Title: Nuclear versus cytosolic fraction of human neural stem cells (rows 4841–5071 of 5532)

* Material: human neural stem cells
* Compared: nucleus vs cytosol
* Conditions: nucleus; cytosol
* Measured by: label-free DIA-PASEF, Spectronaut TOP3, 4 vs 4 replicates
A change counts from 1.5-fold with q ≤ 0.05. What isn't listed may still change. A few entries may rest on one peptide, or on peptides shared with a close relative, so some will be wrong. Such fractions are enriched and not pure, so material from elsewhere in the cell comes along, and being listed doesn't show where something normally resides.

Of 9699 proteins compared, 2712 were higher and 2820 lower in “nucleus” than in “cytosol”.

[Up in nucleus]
* Signal-induced proliferation-associated protein 1 (SIPA1) [1.7x]
* Ceramide synthase 1 (CERS1) [1.7x]
* Complement component 1 Q subcomponent-binding protein, mitochondrial (C1QBP) [1.7x]
* Kinesin-like protein KIF21B (KIF21B) [1.7x]
* Coronin-2B (CORO2B) [1.7x]
* RNA-binding protein MEX3A (MEX3A) [1.7x]
* ER membrane protein complex subunit 4 (EMC4) [1.7x]
* Zinc finger protein 776 (ZNF776) [1.7x]
* Delta(14)-sterol reductase TM7SF2 (TM7SF2) [1.7x]
* MRN complex-interacting protein (MRNIP) [1.7x]
* Dolichyl-diphosphooligosaccharide--protein glycosyltransferase subunit TUSC3 (TUSC3) [1.7x]
* Renin receptor (ATP6AP2) [1.7x]
* Mannosyl-oligosaccharide glucosidase (MOGS) [1.7x]
* Dolichyl-diphosphooligosaccharide--protein glycosyltransferase subunit DAD1 (DAD1) [1.7x]
* G2/mitotic-specific cyclin-B2 (CCNB2) [1.7x]
* Tetraspanin-11 (TSPAN11) [1.7x]
* Replication factor C subunit 3 (RFC3) [1.7x]
* Endothelial lipase (LIPG) [1.7x]
* Sigma intracellular receptor 2 (TMEM97) [1.7x]
* Large ribosomal subunit protein P1 (RPLP1) [1.7x]
* Eukaryotic translation initiation factor 2 subunit 1 (EIF2S1) [1.7x]
* Casein kinase I isoform gamma-2 (CSNK1G2) [1.7x]
* Protein scribble homolog (SCRIB) [1.7x]
* Numb-like protein (NUMBL) [1.7x]
* Cartilage-associated protein (CRTAP) [1.7x]
* Vitamin K epoxide reductase complex subunit 1 (VKORC1) [1.7x]
* Dolichyl-diphosphooligosaccharide--protein glycosyltransferase subunit MAGT1 (MAGT1) [1.7x]
* Transcription initiation protein SPT3 homolog (SUPT3H) [1.7x]
* Protein RRP5 homolog (PDCD11) [1.7x]
* E3 ubiquitin-protein ligase makorin-2 (MKRN2) [1.7x]
* PCI domain-containing protein 2 (PCID2) [1.7x]
* Multiple epidermal growth factor-like domains protein 9 (MEGF9) [1.7x]
* Probable ATP-dependent RNA helicase DDX41 (DDX41) [1.7x]
* Transmembrane protein 43 (TMEM43) [1.7x]
* Ergosterol biosynthetic protein 28 homolog (ERG28) [1.7x]
* Ubiquitin-protein ligase E3C (UBE3C) [1.7x]
* Protein SPT2 homolog (SPTY2D1) [1.7x]
* Glucose-6-phosphate exchanger SLC37A4 (SLC37A4) [1.7x]
* WD repeat-containing protein 82 (WDR82) [1.7x]
* Phosphatidate cytidylyltransferase 2 (CDS2) [1.7x]
* SH3 domain-binding protein 1 (SH3BP1) [1.7x]
* GTP-binding protein 8 (GTPBP8) [1.7x]
* Protein mono-ADP-ribosyltransferase PARP16 (PARP16) [1.7x]
* Bone morphogenetic protein receptor type-1A (BMPR1A) [1.7x]
* Zinc finger protein 324A (ZNF324) [1.7x]
* Probable glutathione peroxidase 8 (GPX8) [1.7x]
* Mitochondrial fission regulator 2 (MTFR2) [1.7x]
* Probable ATP-dependent RNA helicase DDX52 (DDX52) [1.7x]
* DnaJ homolog subfamily C member 8 (DNAJC8) [1.7x]
* H(+)/Cl(-) exchange transporter 6 (CLCN6) [1.7x]
* Protein C-mannosyl-transferase DPY19L3 (DPY19L3) [1.7x]
* GPI alpha-1,2-mannosyltransferase 3 (PIGB) [1.7x]
* Zinc finger protein 136 (ZNF136) [1.7x]
* Tyrosine-protein phosphatase non-receptor type substrate 1 (SIRPA) [1.7x]
* Mitochondrial import receptor subunit TOM7 homolog (TOMM7) [1.7x]
* Synaptotagmin-5 (SYT5) [1.7x]
* E3 ubiquitin-protein ligase DTX4 (DTX4) [1.7x]
* Serine/arginine-rich splicing factor 2 (SRSF2) [1.7x]
* Protein EFR3 homolog B (EFR3B) [1.7x]
* Eukaryotic translation initiation factor 2 subunit 2 (EIF2S2) [1.7x]
* Pleckstrin homology domain-containing family H member 3 (PLEKHH3) [1.7x]
* Spliceosome-associated protein CWC15 homolog (CWC15) [1.7x]
* Transmembrane and coiled-coil domains protein 1 (TMCC1) [1.7x]
* Prostacyclin synthase (PTGIS) [1.7x]
* Epsilon-sarcoglycan (SGCE) [1.6x]
* Transferrin receptor protein 1 (TFRC) [1.6x]
* Tyrosine-protein kinase Yes (YES1) [1.6x]
* Protein IWS1 homolog (IWS1) [1.6x]
* Erlin-2 (ERLIN2) [1.6x]
* XK-related protein 5 (XKR5) [1.6x]
* Transcription elongation factor A protein 2 (TCEA2) [1.6x]
* Calnexin (CANX) [1.6x]
* CD59 glycoprotein (CD59) [1.6x]
* Ephrin type-B receptor 3 (EPHB3) [1.6x]
* RNA guanine-N7 methyltransferase activating subunit (RAMAC) [1.6x]
* Zinc finger protein 775 (ZNF775) [1.6x]
* Zinc finger protein 567 (ZNF567) [1.6x]
* Leucine-rich repeat-containing protein 4 (LRRC4) [1.6x]
* Very long chain fatty acid elongase 5 (ELOVL5) [1.6x]
* Malonyl-CoA decarboxylase, mitochondrial (MLYCD) [1.6x]
* Translocon-associated protein subunit alpha (SSR1) [1.6x]
* Protein FAM184B (FAM184B) [1.6x]
* Very-long-chain enoyl-CoA reductase (TECR) [1.6x]
* Exosome complex component RRP46 (EXOSC5) [1.6x]
* BOS complex subunit TMEM147 (TMEM147) [1.6x]
* Endothelial zinc finger protein induced by tumor necrosis factor alpha (ZNF71) [1.6x]
* Polyisoprenoid diphosphate/phosphate phosphohydrolase PLPP6 (PLPP6) [1.6x]
* Transcription factor E2F4 (E2F4) [1.6x]
* Polycomb group protein ASXL1 (ASXL1) [1.6x]
* TLC domain-containing protein 4 (TLCD4) [1.6x]
* Signal recognition particle receptor subunit beta (SRPRB) [1.6x]
* Cell division cycle-associated protein 3 (CDCA3) [1.6x]
* Zinc finger protein 318 (ZNF318) [1.6x]
* Transmembrane protein 200A (TMEM200A) [1.6x]
* Heterogeneous nuclear ribonucleoprotein U-like protein 1 (HNRNPUL1) [1.6x]
* Krev interaction trapped protein 1 (KRIT1) [1.6x]
* Transmembrane protein 161A (TMEM161A) [1.6x]
* Armadillo repeat-containing protein 5 (ARMC5) [1.6x]
* Pleckstrin homology domain-containing family A member 5 (PLEKHA5) [1.6x]
* Swi5-dependent recombination DNA repair protein 1 homolog (SFR1) [1.6x]
* Zinc finger protein 62 homolog (ZFP62) [1.6x]
* Phospholipid transfer protein C2CD2L (C2CD2L) [1.6x]
* U4/U6.U5 small nuclear ribonucleoprotein 27 kDa protein (SNRNP27) [1.6x]
* BOS complex subunit NCLN (NCLN) [1.6x]
* E3 ubiquitin-protein ligase RNF26 (RNF26) [1.6x]
* Reversion-inducing cysteine-rich protein with Kazal motifs (RECK) [1.6x]
* UL16-binding protein 3 (ULBP3) [1.6x]
* 7-dehydrocholesterol reductase (DHCR7) [1.6x]
* Tectonic-3 (TCTN3) [1.6x]
* UPF0669 protein C6orf120 (C6orf120) [1.6x]
* Microsomal glutathione S-transferase 2 (MGST2) [1.6x]
* Splicing factor C9orf78 (C9orf78) [1.6x]
* Stearoyl-CoA desaturase 5 (SCD5) [1.6x]
* Transmembrane protein 245 (TMEM245) [1.6x]
* Melanotransferrin (MELTF) [1.6x]
* Tectonic-like complex member MKS1 (MKS1) [1.6x]

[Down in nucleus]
* UBX domain-containing protein 2A (UBXN2A) [1.7x]
* Small ribosomal subunit protein uS3 (RPS3) [1.7x]
* Zinc transporter 6 (SLC30A6) [1.7x]
* Solute carrier family 15 member 4 (SLC15A4) [1.7x]
* AP-3 complex subunit mu-2 (AP3M2) [1.7x]
* Mediator of RNA polymerase II transcription subunit 29 (MED29) [1.7x]
* SCY1-like protein 2 (SCYL2) [1.7x]
* Trafficking protein particle complex subunit 9 (TRAPPC9) [1.7x]
* Inactive hydroxysteroid dehydrogenase-like protein 1 (HSDL1) [1.7x]
* Kinetochore protein Spc25 (SPC25) [1.7x]
* 182 kDa tankyrase-1-binding protein (TNKS1BP1) [1.7x]
* AN1-type zinc finger protein 3 (ZFAND3) [1.7x]
* Phosphorylase b kinase regulatory subunit alpha, skeletal muscle isoform (PHKA1) [1.7x]
* GRB2-associated-binding protein 2 (GAB2) [1.7x]
* Histidine--tRNA ligase, cytoplasmic (HARS1) [1.7x]
* Dynein light chain Tctex-type 1 (DYNLT1) [1.7x]
* Tetratricopeptide repeat protein 19, mitochondrial (TTC19) [1.7x]
* Signal recognition particle subunit SRP68 (SRP68) [1.7x]
* 6-phosphofructo-2-kinase/fructose-2,6-bisphosphatase 4 (PFKFB4) [1.7x]
* Probable RNA/DNA demethylase ALKBH6 (ALKBH6) [1.7x]
* RPA-interacting protein (RPAIN) [1.7x]
* Protein Niban 2 (NIBAN2) [1.7x]
* Large ribosomal subunit protein eL20 (RPL18A) [1.7x]
* Pleckstrin homology-like domain family B member 1 (PHLDB1) [1.7x]
* Ras-related protein Rab-34 (RAB34) [1.7x]
* DNA transposase THAP9 (THAP9) [1.7x]
* Stromal membrane-associated protein 1 (SMAP1) [1.7x]
* Centromere-associated protein E (CENPE) [1.7x]
* DNA-directed RNA polymerase, mitochondrial (POLRMT) [1.7x]
* N-acetylglucosamine-6-phosphate deacetylase (AMDHD2) [1.7x]
* Codanin-1 (CDAN1) [1.7x]
* 3-ketoacyl-CoA thiolase, peroxisomal (ACAA1) [1.7x]
* Gamma-aminobutyric acid receptor-associated protein (GABARAP) [1.7x]
* Large ribosomal subunit protein bL20m (MRPL20) [1.7x]
* Zinc finger protein 436 (ZNF436) [1.7x]
* Distal membrane-arm assembly complex protein 1 (DMAC1) [1.7x]
* Deoxyribonuclease-2-alpha (DNASE2) [1.7x]
* DnaJ homolog subfamily C member 7 (DNAJC7) [1.7x]
* Large ribosomal subunit protein bL21m (MRPL21) [1.7x]
* Transmembrane and coiled-coil domain-containing protein 6 (TMCO6) [1.7x]
* Histone chaperone ASF1B (ASF1B) [1.7x]
* Phosphatidylinositol 4,5-bisphosphate 3-kinase catalytic subunit delta isoform (PIK3CD) [1.7x]
* Small integral membrane protein 12 (SMIM12) [1.7x]
* Large ribosomal subunit protein eL27 (RPL27) [1.7x]
* Small ribosomal subunit protein uS9 (RPS16) [1.7x]
* HAUS augmin-like complex subunit 1 (HAUS1) [1.7x]
* Coiled-coil domain-containing protein 43 (CCDC43) [1.7x]
* S-adenosylhomocysteine hydrolase-like protein 1 (AHCYL1) [1.7x]
* F-box/LRR-repeat protein 18 (FBXL18) [1.7x]
* Small ribosomal subunit protein mS23 (MRPS23) [1.7x]
* Sister chromatid cohesion protein DCC1 (DSCC1) [1.7x]
* m-AAA protease-interacting protein 1, mitochondrial (MAIP1) [1.7x]
* Serine/threonine-protein phosphatase 6 regulatory ankyrin repeat subunit C (ANKRD52) [1.7x]
* Large ribosomal subunit protein uL3 (RPL3) [1.7x]
* EKC/KEOPS complex subunit TP53RK (TP53RK) [1.7x]
* Pro-cathepsin H (CTSH) [1.7x]
* Denticleless protein homolog (DTL) [1.7x]
* FMR1-interacting protein NUFIP2 (NUFIP2) [1.7x]
* Protein SET (SET) [1.7x]
* Oxysterol-binding protein-related protein 11 (OSBPL11) [1.7x]
* Large ribosomal subunit protein eL19 (RPL19) [1.7x]
* BCAS3 microtubule associated cell migration factor (BCAS3) [1.7x]
* Formin-binding protein 1 (FNBP1) [1.7x]
* GRB2-associated-binding protein 1 (GAB1) [1.7x]
* Coiled-coil domain-containing protein 25 (CCDC25) [1.7x]
* Riboflavin kinase (RFK) [1.7x]
* Endophilin-A2 (SH3GL1) [1.7x]
* Vasculin-like protein 1 (GPBP1L1) [1.7x]
* Small ribosomal subunit protein mS26 (MRPS26) [1.7x]
* Serine/threonine-protein phosphatase 2A 55 kDa regulatory subunit B delta isoform (PPP2R2D) [1.7x]
* Small ribosomal subunit protein uS8 (RPS15A) [1.7x]
* Serine/threonine-protein phosphatase 2A 65 kDa regulatory subunit A beta isoform (PPP2R1B) [1.7x]
* DET1- and DDB1-associated protein 1 (DDA1) [1.7x]
* Serine--tRNA ligase, cytoplasmic (SARS1) [1.7x]
* Small ribosomal subunit protein eS25 (RPS25) [1.7x]
* Acyl-CoA-binding domain-containing protein 6 (ACBD6) [1.7x]
* Meiosis regulator and mRNA stability factor 1 (MARF1) [1.7x]
* Vacuolar protein sorting-associated protein 8 homolog (VPS8) [1.7x]
* Ras GTPase-activating protein-binding protein 2 (G3BP2) [1.7x]
* F-box/LRR-repeat protein 3 (FBXL3) [1.7x]
* Thioredoxin reductase 3 (TXNRD3) [1.7x]
* Fanconi anemia core complex-associated protein 100 (FAAP100) [1.7x]
* tRNA selenocysteine 1-associated protein 1 (TRNAU1AP) [1.7x]
* Rho guanine nucleotide exchange factor 1 (ARHGEF1) [1.7x]
* Procollagen galactosyltransferase 1 (COLGALT1) [1.7x]
* Uncharacterized protein C1orf198 (C1orf198) [1.7x]
* Ral GTPase-activating protein subunit alpha-1 (RALGAPA1) [1.7x]
* Leucine repeat adapter protein 25 (FAM89B) [1.7x]
* Cerebellar degeneration-related protein 2-like (CDR2L) [1.7x]
* ADP-ribosylation factor-related protein 1 (ARFRP1) [1.7x]
* Ral GTPase-activating protein subunit beta (RALGAPB) [1.7x]
* Tripeptidyl-peptidase 1 (TPP1) [1.7x]
* Transmembrane protein 87A (TMEM87A) [1.7x]
* SLIT-ROBO Rho GTPase-activating protein 3 (SRGAP3) [1.7x]
* Large ribosomal subunit protein bL27m (MRPL27) [1.7x]
* Ferry endosomal RAB5 effector complex subunit 3 (FERRY3) [1.7x]
* Mitochondrial assembly of ribosomal large subunit protein 1 (MALSU1) [1.7x]
* Small ribosomal subunit protein eS10 (RPS10) [1.7x]
* Serine/threonine-protein phosphatase 2A catalytic subunit beta isoform (PPP2CB) [1.7x]
* Vacuolar fusion protein MON1 homolog B (MON1B) [1.7x]
* Small ribosomal subunit protein mS25 (MRPS25) [1.7x]
* Zinc finger CCCH domain-containing protein 4 (ZC3H4) [1.7x]
* Propionyl-CoA carboxylase beta chain, mitochondrial (PCCB) [1.7x]
* E3 ubiquitin-protein ligase TRIM65 (TRIM65) [1.7x]
* Mitochondrial import inner membrane translocase subunit Tim10 B (TIMM10B) [1.7x]
* Trinucleotide repeat-containing gene 6B protein (TNRC6B) [1.7x]
* Twinfilin-1 (TWF1) [1.7x]
* Thiosulfate:glutathione sulfurtransferase (TSTD1) [1.7x]
* SH2/SH3 adapter protein NCK1 (NCK1) [1.7x]
* Transmembrane 9 superfamily member 3 (TM9SF3) [1.7x]
* Phosphatidylinositide phosphatase SAC2 (INPP5F) [1.7x]
* ORC ubiquitin ligase 1 (OBI1) [1.7x]
* Spondin-1 (SPON1) [1.7x]
* Protein O-linked-mannose beta-1,2-N-acetylglucosaminyltransferase 1 (POMGNT1) [1.7x]
* Probable ATP-dependent RNA helicase DDX6 (DDX6) [1.7x]